Rattus norvegicus Txndc5 (Thioredoxin domain-containing protein 5)

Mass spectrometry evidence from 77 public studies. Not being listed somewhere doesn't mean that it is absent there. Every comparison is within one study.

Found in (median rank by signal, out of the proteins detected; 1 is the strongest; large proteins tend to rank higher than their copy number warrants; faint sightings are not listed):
prostate [no. 130 of 3900 (1 study)]
bone marrow mesenchymal stromal cells [no. 230 of 7300 (1 study)]
R28 cells [no. 190 of 4200 (1 study)]
cardiac fibroblasts [no. 170 of 2800 (1 study)]
RCS cells [no. 190 of 3400 (1 study)]
ovary [no. 200 of 2400 (1 study)]
astrocytes [no. 230 of 2200 (2 studies, 170 to 280)]
atrial cardiomyocytes [no. 440 of 4400 (1 study)]
cardiomyocyte-neuron co-culture [no. 350 of 2500 (1 study)]
INS-1E cells [no. 700 of 6300 (2 studies, 660 to 740)]
submandibular gland [no. 610 of 4700 (1 study)]
colon [no. 410 of 1800 (1 study)]
INS-1 cells [no. 690 of 5000 (1 study)]
cultured neuronal cells [no. 810 of 6300 (1 study)]
C6 cells [no. 290 of 770 (1 study)]
primitive heart tube [no. 900 of 7100 (1 study)]
cardiomyocytes [no. 680 of 4000 (3 studies, 420 to 840)]
Sertoli cells [no. 760 of 4400 (1 study)]
heart primordium [no. 990 of 7200 (1 study)]
right atrium [no. 940 of 5700 (1 study)]
left atrium [no. 980 of 5600 (1 study)]
PC12 cells [no. 880 of 3700 (2 studies, 260 to 1500)]
thymus [no. 930 of 3800 (1 study)]
liver [no. 920 of 3600 (8 studies, middle half 830 to 1100)]
glomerulus [no. 1200 of 6200 (1 study)]
NR8383 cells [no. 1200 of 6000 (1 study)]
cochlea [no. 720 of 2000 (1 study)]
periodontal ligament [no. 400 of 600 (1 study)]
neurointermediate lobe of pituitary [no. 1500 of 7400 (2 studies, 1300 to 1800)]
lung [no. 1800 of 7600 (2 studies, 1500 to 2000)]
right ventricle [no. 1500 of 5300 (1 study)]
cortical neurons [no. 1200 of 3300 (2 studies, 1100 to 1300)]
oligodendrocyte precursor cells [no. 1200 of 3400 (1 study)]
primary hepatocytes [no. 1000 of 2200 (1 study)]
visual cortex [no. 970 of 1900 (1 study)]
left ventricle [no. 1600 of 5400 (1 study)]
spinal cord [no. 2000 of 6700 (2 studies, 1300 to 2700)]
kidney [no. 2100 of 7300 (3 studies, 1800 to 2600)]
testis [no. 1700 of 4400 (2 studies, 1200 to 2200)]
skeletal muscle [no. 1500 of 3400 (1 study)]
heart left ventricle [no. 1500 of 3300 (4 studies, 1400 to 1600)]
kidney tubules [no. 2100 of 5900 (1 study)]
heart [no. 1800 of 4400 (7 studies, 940 to 2600)]
spermatids [no. 1900 of 4200 (1 study)]
medial amygdala [no. 2100 of 4500 (1 study)]
frontal cortex [no. 2400 of 5800 (2 studies, 2100 to 2800)]
trigeminal ganglion [no. 2300 of 4800 (1 study)]
brain [no. 2100 of 3900 (3 studies, 800 to 2400)]
hippocampus [no. 2500 of 5200 (6 studies, 1900 to 3100)]
spermatocytes [no. 2500 of 4300 (1 study)]
medial prefrontal cortex [no. 2700 of 4500 (1 study)]
cerebellum molecular layer [no. 3300 of 5100 (1 study)]
cerebellar white matter [no. 3300 of 4900 (1 study)]

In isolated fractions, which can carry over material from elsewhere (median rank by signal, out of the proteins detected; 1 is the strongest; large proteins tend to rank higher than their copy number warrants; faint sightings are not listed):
cardiomyocytes, membranes and myofilaments [no. 160 of 1500 (1 study)]
INS-1E cells, membranes [no. 430 of 9300 (1 study)]
liver, microsomes [no. 340 of 5400 (1 study)]
INS-1E cells, nucleus [no. 930 of 9300 (1 study)]
frontal cortex, synaptosomes [no. 1600 of 6700 (1 study)]

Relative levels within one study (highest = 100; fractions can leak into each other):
left atrium 100, right atrium 94, right ventricle 52, left ventricle 39
lung 100, skeletal muscle 88, testis 61, kidney 45
fractions of INS-1E cells: membranes 100, nucleus 70, whole 70, cytoplasm 4

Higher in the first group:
heart tissue of rats | myocardial infarction vs sham operation, 15 days after operation | 2.6x (n=3)
liver of adult female Wistar rats | pregnancy (day 18 of gestation) vs non-pregnant | 2.1x (n=7)
neonatal rat ventricular myocytes in culture | Tbx18 transduction vs GFP transduction | 1.3x (n=5)

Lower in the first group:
rat INS-1E insulinoma cells | thapsigargin 200 nM (16 h) vs untreated | 2.4x (n=2)
rat INS-1E insulinoma cells | thapsigargin 200 nM (24 h) vs untreated | 3.1x (n=2)
membrane-enriched fraction of rat L6 myoblast cell line differentiated into myotubes | 7-day myotubes vs undifferentiated myoblasts | 1.6x (n=3)

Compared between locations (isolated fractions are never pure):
Rattus norvegicus | C6 glioma cells vs astrocytes | 1.7x lower (n=11)
Rattus norvegicus | cardiac fibroblasts vs cardiomyocytes | 2.2x higher (n=3)
Rattus norvegicus INS-1E cells | cytoplasm vs total lysate | 17x lower (n=3)
Rattus norvegicus | kidney vs liver | 2.6x lower (n=3)
Rattus norvegicus | tubules vs glomeruli, after ex vivo perifusion | 2.4x lower (n=3)
heart tissue of rats | left atrium vs left ventricle | 2.2x higher (n=3)
Rattus norvegicus | lung vs kidney | 2.1x higher (n=4)
heart tissue of rats | right atrium vs right ventricle | 1.8x higher (n=3)
Rattus norvegicus | leg muscle vs kidney | 2.2x higher (n=4)